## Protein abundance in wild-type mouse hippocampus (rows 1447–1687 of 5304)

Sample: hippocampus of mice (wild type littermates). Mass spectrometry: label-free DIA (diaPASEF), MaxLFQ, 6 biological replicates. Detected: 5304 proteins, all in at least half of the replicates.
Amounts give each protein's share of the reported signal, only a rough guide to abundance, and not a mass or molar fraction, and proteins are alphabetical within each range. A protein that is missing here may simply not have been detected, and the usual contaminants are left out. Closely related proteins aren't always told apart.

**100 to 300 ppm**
Braf (Serine/threonine-protein kinase B-raf) [P28028]; Cpne2 (Copine-2) [P59108]; Exoc3 (Exocyst complex component 3) [Q6KAR6]; Stoml2 (Stomatin-like protein 2, mitochondrial) [Q99JB2]; Vps51 (Vacuolar protein sorting-associated protein 51 homolog) [Q3UVL4].

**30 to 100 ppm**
Aars1 (Alanine--tRNA ligase, cytoplasmic) [Q8BGQ7]; Abcd3 (ATP-binding cassette sub-family D member 3) [P55096]; Abhd10 (Palmitoyl-protein thioesterase ABHD10, mitochondrial) [Q6PE15]; Ablim2 (Actin-binding LIM protein 2) [Q8BL65]; Acad8 (Isobutyryl-CoA dehydrogenase, mitochondrial) [Q9D7B6]; Acadvl (Very long-chain specific acyl-CoA dehydrogenase, mitochondrial) [P50544]; Adgrb3 (Adhesion G protein-coupled receptor B3) [Q80ZF8]; Adh5 (Alcohol dehydrogenase class-3) [P28474]; Agfg2 (Arf-GAP domain and FG repeat-containing protein 2) [Q80WC7]; Aldh18a1 (Delta-1-pyrroline-5-carboxylate synthase) [Q9Z110]; Aldh3a2 (Aldehyde dehydrogenase family 3 member A2) [P47740]; Aldh9a1 (4-trimethylaminobutyraldehyde dehydrogenase) [Q9JLJ2]; Ampd2 (AMP deaminase 2) [Q9DBT5].
Ap1g1 (AP-1 complex subunit gamma-1) [P22892]; Ap3d1 (AP-3 complex subunit delta-1) [O54774]; Apool (MICOS complex subunit Mic27) [Q78IK4]; Aqp1 (Aquaporin-1) [Q02013]; Arf3/Arf1 (ADP-ribosylation factor 3) [P61205]; Arfip2 (Arfaptin-2) [Q8K221]; Arhgap39 (Rho GTPase-activating protein 39) [P59281]; Arhgef12 (Rho guanine nucleotide exchange factor 12) [Q8R4H2]; Astn1 (Astrotactin-1) [Q61137]; Atcay (Caytaxin) [Q8BHE3]; Atp6ap2 (Renin receptor) [Q9CYN9]; Atp8a2 (Phospholipid-transporting ATPase IB) [P98200]; Banf1 (Barrier-to-autointegration factor) [O54962].
Bcap31 (B-cell receptor-associated protein 31) [Q61335]; Bpnt1 (3'(2'),5'-bisphosphate nucleotidase 1) [Q9Z0S1]; Btbd17 (BTB/POZ domain-containing protein 17) [Q9DB72]; C1qb (Complement C1q subcomponent subunit B) [P14106]; Cacna1a (Voltage-dependent P/Q-type calcium channel subunit alpha-1A) [P97445]; Cacna2d2 (Voltage-dependent calcium channel subunit alpha-2/delta-2) [Q6PHS9]; Cacnb3 (Voltage-dependent L-type calcium channel subunit beta-3) [P54285]; Calu (Calumenin) [O35887]; Capn5 (Calpain-5) [O08688]; Capns1 (Calpain small subunit 1) [O88456]; Caprin1 (Caprin-1) [Q60865]; Carmil1 (F-actin-uncapping protein LRRC16A) [Q6EDY6]; Cat (Catalase) [P24270].
Ccdc177 (Coiled-coil domain-containing protein 177) [Q3UHB8]; Cdh11 (Cadherin-11) [P55288]; Cep295 (Centrosomal protein of 295 kDa) [Q8BQ48]; Chrm1 (Muscarinic acetylcholine receptor M1) [P12657]; Ckap5 (Cytoskeleton-associated protein 5) [A2AGT5]; Clasp2 (CLIP-associating protein 2) [Q8BRT1]; Cnih2 (Protein cornichon homolog 2) [O35089]; Cops2 (COP9 signalosome complex subunit 2) [P61202]; Cops3 (COP9 signalosome complex subunit 3) [O88543]; Cops6 (COP9 signalosome complex subunit 6) [O88545]; Coq6 (Ubiquinone biosynthesis monooxygenase COQ6, mitochondrial) [Q8R1S0]; Cox7b (Cytochrome c oxidase subunit 7B, mitochondrial) [P56393]; Csnk1a1 (Casein kinase I isoform alpha) [Q8BK63].
Csnk1g3 (Casein kinase I isoform gamma-3) [Q8C4X2]; Ctnnd1 (Catenin delta-1) [P30999]; Dag1 (Dystroglycan 1) [Q62165]; Dagla (Diacylglycerol lipase-alpha) [Q6WQJ1]; Ddx39b (Spliceosome RNA helicase Ddx39b) [Q9Z1N5]; Dgkg (Diacylglycerol kinase gamma) [Q91WG7]; Dhrs7b (Dehydrogenase/reductase SDR family member 7B) [Q99J47]; Dlgap4 (Disks large-associated protein 4) [B1AZP2]; Dnajb2 (DnaJ homolog subfamily B member 2) [Q9QYI5]; Dync1i1 (Cytoplasmic dynein 1 intermediate chain 1) [O88485]; Eif1/Eif1b (Eukaryotic translation initiation factor 1) [P48024]; Eif3c (Eukaryotic translation initiation factor 3 subunit C) [Q8R1B4]; Elavl2 (ELAV-like protein 2) [Q60899].
Emb (Embigin) [P21995]; Emc3 (ER membrane protein complex subunit 3) [Q99KI3]; Eml5 (Echinoderm microtubule-associated protein-like 5) [Q8BQM8]; Ephb2 (Ephrin type-B receptor 2) [P54763]; Ergic1 (Endoplasmic reticulum-Golgi intermediate compartment protein 1) [Q9DC16]; Ermn (Ermin) [Q5EBJ4]; Erp44 (Endoplasmic reticulum resident protein 44) [Q9D1Q6]; Etf1 (Eukaryotic peptide chain release factor subunit 1) [Q8BWY3]; Eva1a (Protein eva-1 homolog A) [Q91WM6]; Exoc8 (Exocyst complex component 8) [Q6PGF7]; Faah (Fatty-acid amide hydrolase 1) [O08914]; Farsb (Phenylalanine--tRNA ligase beta subunit) [Q9WUA2]; Fmnl2 (Formin-like protein 2) [A2APV2].
Fxr1 (RNA-binding protein FXR1) [Q61584]; G3bp2 (Ras GTPase-activating protein-binding protein 2) [P97379]; Gal3st4 (Galactose-3-O-sulfotransferase 4) [Q3V1B8]; Ghitm (Growth hormone-inducible transmembrane protein) [Q91VC9]; GOLGA7B (Golgin subfamily A member 7B) [Q9D428]; Gpr37l1 (G-protein coupled receptor 37-like 1) [Q99JG2]; Gps1 (COP9 signalosome complex subunit 1) [Q99LD4]; Grm1 (Metabotropic glutamate receptor 1) [P97772]; Grm7 (Metabotropic glutamate receptor 7) [Q68ED2]; Gsk3a (Glycogen synthase kinase-3 alpha) [Q2NL51]; Gstz1 (Maleylacetoacetate isomerase) [Q9WVL0]; Hars1 (Histidine--tRNA ligase, cytoplasmic) [Q61035]; Hibch (3-hydroxyisobutyryl-CoA hydrolase, mitochondrial) [Q8QZS1].
Hnrnph2 (Heterogeneous nuclear ribonucleoprotein H2) [P70333]; Hnrnpm (Heterogeneous nuclear ribonucleoprotein M) [Q9D0E1]; Homer3 (Homer protein homolog 3) [Q99JP6]; Ipo7 (Importin-7) [Q9EPL8]; Isca1 (Iron-sulfur cluster assembly 1 homolog, mitochondrial) [Q9D924]; Ist1 (IST1 homolog) [Q9CX00]; Kcna2 (Potassium voltage-gated channel subfamily A member 2) [P63141]; Kcna4 (Potassium voltage-gated channel subfamily A member 4) [Q61423]; Kiaa0513 (Uncharacterized protein KIAA0513) [Q8R0A7]; Kif1a (Kinesin-like protein KIF1A) [P33173]; Kit (Mast/stem cell growth factor receptor Kit) [P05532]; Klc2 (Kinesin light chain 2) [O88448]; L2hgdh (L-2-hydroxyglutarate dehydrogenase, mitochondrial) [Q91YP0].
Lactb (Serine beta-lactamase-like protein LACTB, mitochondrial) [Q9EP89]; Lamp2 (Lysosome-associated membrane glycoprotein 2) [P17047]; Lcmt1 (Leucine carboxyl methyltransferase 1) [A0A0U1RNF2]; Lgalsl (Galectin-related protein) [Q8VED9]; Lnpk (Endoplasmic reticulum junction formation protein lunapark) [Q7TQ95]; Lrrc47 (Leucine-rich repeat-containing protein 47) [Q505F5]; Lrrtm1 (Leucine-rich repeat transmembrane neuronal protein 1) [Q8K377]; Lypla1 (Acyl-protein thioesterase 1) [P97823]; Lypla2 (Acyl-protein thioesterase 2) [Q9WTL7]; Map6d1 (MAP6 domain-containing protein 1) [Q14BB9]; Mapk10 (Mitogen-activated protein kinase 10) [Q61831]; Mapre2 (Microtubule-associated protein RP/EB family member 2) [Q8R001]; Marcksl1 (MARCKS-related protein) [P28667].
Mark3 (MAP/microtubule affinity-regulating kinase 3) [Q03141]; Micu1 (Calcium uptake protein 1, mitochondrial) [Q8VCX5]; Mrps22 (Small ribosomal subunit protein mS22) [Q9CXW2]; Mrps34 (Small ribosomal subunit protein mS34) [Q9JIK9]; Mrrf (Ribosome-recycling factor, mitochondrial) [Q9D6S7]; mt-Nd2 (NADH-ubiquinone oxidoreductase chain 2) [P03893]; Mthfd1 (C-1-tetrahydrofolate synthase, cytoplasmic) [Q922D8]; Mtmr1 (Phosphatidylinositol-3-phosphate phosphatase MTMR1) [Q9Z2C4]; Mtx3 (Metaxin 3) [D3YTP3]; Myh9 (Myosin-9) [Q8VDD5]; Myo18a (Unconventional myosin-XVIIIa) [Q9JMH9]; Nav1 (Neuron navigator 1) [Q8CH77]; Ndufaf3 (NADH dehydrogenase [ubiquinone] 1 alpha subcomplex assembly factor 3) [Q9JKL4].
Necab2 (N-terminal EF-hand calcium-binding protein 2) [Q91ZP9]; Nectin1 (Nectin-1) [Q9JKF6]; Nedd8 (Ubiquitin-like protein NEDD8) [P29595]; Nlgn1 (Neuroligin-1) [Q99K10]; Nmt1 (Glycylpeptide N-tetradecanoyltransferase 1) [O70310]; Nomo1 (BOS complex subunit NOMO1) [Q6GQT9]; Nrp1 (Neuropilin-1) [P97333]; Nrxn2 (Neurexin-2) [E9Q7X7]; Nt5c (5'(3')-deoxyribonucleotidase, cytosolic type) [Q9JM14]; Nucb1 (Nucleobindin-1) [Q02819]; Opalin (Opalin) [Q7M750]; Paics (Bifunctional phosphoribosylaminoimidazole carboxylase/phosphoribosylaminoimidazole succinocarboxamide synthetase) [Q9DCL9]; Pcdh9 (Protocadherin 9) [F8VPK8].
Pcdhgc5 (MCG133388, isoform CRA_f) [Q91XW9]; Pdcd10 (Programmed cell death protein 10) [Q8VE70]; Pdcd5 (Programmed cell death protein 5) [P56812]; Pdcd6ip (Programmed cell death 6-interacting protein) [Q9WU78]; Pde1b (Dual specificity calcium/calmodulin-dependent 3',5'-cyclic nucleotide phosphodiesterase 1B) [Q01065]; Pef1 (Peflin) [Q8BFY6]; Pfdn2 (Prefoldin subunit 2) [O70591]; Pfdn5 (Prefoldin subunit 5) [Q9WU28]; Pgd (6-phosphogluconate dehydrogenase, decarboxylating) [Q9DCD0]; Pip4k2c (Phosphatidylinositol 5-phosphate 4-kinase type-2 gamma) [Q91XU3]; Plgrkt (Plasminogen receptor (KT)) [Q9D3P8]; Plpbp (Pyridoxal phosphate homeostasis protein) [Q9Z2Y8]; Ppif (Peptidyl-prolyl cis-trans isomerase F, mitochondrial) [Q99KR7].
Ppm1h (Protein phosphatase 1H) [Q3UYC0]; Ppp1r9a (Protein phosphatase 1, regulatory subunit 9A) [H3BJD6]; Ppp2r5d (Serine/threonine-protein phosphatase 2A 56 kDa regulatory subunit) [Q7TNL5]; Ppp5c (Serine/threonine-protein phosphatase 5) [Q60676]; Preb (Guanine nucleotide-exchange factor SEC12) [Q9WUQ2]; Prodh (Proline dehydrogenase 1, mitochondrial) [Q9WU79]; Prps2 (Ribose-phosphate pyrophosphokinase 2) [Q9CS42]; Psd (PH and SEC7 domain-containing protein 1) [Q5DTT2]; Psma2 (Proteasome subunit alpha type-2) [P49722]; Psma3 (Proteasome subunit alpha type-3) [O70435]; Psmb5 (Proteasome subunit beta type-5) [O55234]; Psmb6 (Proteasome subunit beta type-6) [Q60692]; Psmc1 (26S proteasome regulatory subunit 4) [P62192].
Psmc2 (26S proteasome regulatory subunit 7) [P46471]; Psmd11 (26S proteasome non-ATPase regulatory subunit 11) [Q8BG32]; Psmd3 (26S proteasome non-ATPase regulatory subunit 3) [P14685]; Psmd6 (26S proteasome non-ATPase regulatory subunit 6) [Q99JI4]; Ptk2 (Focal adhesion kinase 1) [P34152]; Rab12 (Ras-related protein Rab-12) [P35283]; Rab4a (Ras-related protein Rab-4A) [P56371]; Rab4b (Ras-related protein Rab-4B) [Q91ZR1]; Rab5b (Ras-related protein Rab-5B) [P61021]; Rap2c (Ras-related protein Rap-2c) [Q8BU31]; Rapgef4 (Rap guanine nucleotide exchange factor 4) [Q9EQZ6]; Rbm3 (RNA-binding protein 3) [O89086]; Rdx (Radixin) [P26043].
Rgs14 (Regulator of G-protein signaling 14) [P97492]; Rock2 (Rho-associated protein kinase 2) [P70336]; Rpl21 (Large ribosomal subunit protein eL21) [O09167]; Rpl37a (Large ribosomal subunit protein eL43) [P61514]; Rpl38 (Large ribosomal subunit protein eL38) [Q9JJI8]; Rtn4rl2 (Reticulon-4 receptor-like 2) [Q7M6Z0]; Scamp3 (Secretory carrier-associated membrane protein 3) [O35609]; Sdhc (Succinate dehydrogenase cytochrome b560 subunit, mitochondrial) [Q9CZB0]; Sdhd (Succinate dehydrogenase [ubiquinone] cytochrome b small subunit, mitochondrial) [Q9CXV1]; Sec24c (SEC24 related gene family, member C (S. cerevisiae), isoform CRA_a) [G3X972]; Sec61b (Protein transport protein Sec61 subunit beta) [Q9CQS8]; Selenbp1 (Methanethiol oxidase) [P17563]; Serbp1 (SERPINE1 mRNA-binding protein 1) [Q9CY58].
Serpinb6 (Serpin B6) [Q60854]; Sfpq (Splicing factor, proline- and glutamine-rich) [Q8VIJ6]; Sgta (Small glutamine-rich tetratricopeptide repeat-containing protein alpha) [Q8BJU0]; Shmt2 (Serine hydroxymethyltransferase, mitochondrial) [Q9CZN7]; Skt (Sickle tail protein) [A2AQ25]; Slc14a1 (Urea transporter 1) [Q8VHL0]; Slc25a25 (Mitochondrial adenyl nucleotide antiporter SLC25A25) [A2ASZ8]; Slc39a12 (Zinc transporter ZIP12) [Q5FWH7]; Slc44a1 (Choline transporter-like protein 1) [Q6X893]; Snta1 (Alpha-1-syntrophin) [Q61234]; Snx12 (Sorting nexin-12) [O70493]; Ssbp1 (Single-stranded DNA-binding protein, mitochondrial) [Q9CYR0]; Strn (Striatin) [O55106].
Syt3 (Synaptotagmin-3) [O35681]; Tars3 (Threonine--tRNA ligase 2, cytoplasmic) [Q8BLY2]; Tbcb (Tubulin-folding cofactor B) [Q9D1E6]; Tenm4 (Teneurin-4) [Q3UHK6]; Thnsl1 (Threonine synthase-like 1) [Q8BH55]; Timm17b (Mitochondrial import inner membrane translocase subunit Tim17-B) [Q9Z0V7]; Timm44 (Mitochondrial import inner membrane translocase subunit TIM44) [O35857]; Tmem109 (Voltage-gated monoatomic cation channel TMEM109) [Q3UBX0]; Tmem132b (Transmembrane protein 132B) [F7BAB2]; Tmem33 (Transmembrane protein 33) [Q9CR67]; Tnik (Traf2 and NCK-interacting protein kinase) [P83510]; Tomm40l (Mitochondrial import receptor subunit TOM40B) [Q9CZR3]; Tomm5 (Mitochondrial import receptor subunit TOM5 homolog) [B1AXP6].
Tpd52l2 (Tumor protein D54) [Q9CYZ2]; Tpt1 (Translationally-controlled tumor protein) [P63028]; Tsg101 (Tumor susceptibility gene 101 protein) [Q61187]; Txnrd1 (Thioredoxin reductase 1, cytoplasmic) [Q9JMH6]; Ube2v1 (Ubiquitin-conjugating enzyme E2 variant 1) [Q9CZY3]; Uggt1 (UDP-glucose:glycoprotein glucosyltransferase 1) [Q6P5E4]; Usp46 (Ubiquitin carboxyl-terminal hydrolase 46) [P62069]; Usp9x (Ubiquitin carboxyl-terminal hydrolase 9X) [P70398]; Vbp1 (Prefoldin subunit 3) [P61759]; Vcam1 (Vascular cell adhesion protein 1) [P29533]; Vgf (Neurosecretory protein VGF) [Q0VGU4]; Vps9d1 (VPS9 domain-containing protein 1) [Q8C190]; Vta1 (Vacuolar protein sorting-associated protein VTA1 homolog) [Q9CR26].
Wars1 (Tryptophan--tRNA ligase, cytoplasmic) [P32921]; Wdr47 (WD repeat-containing protein 47) [Q8CGF6].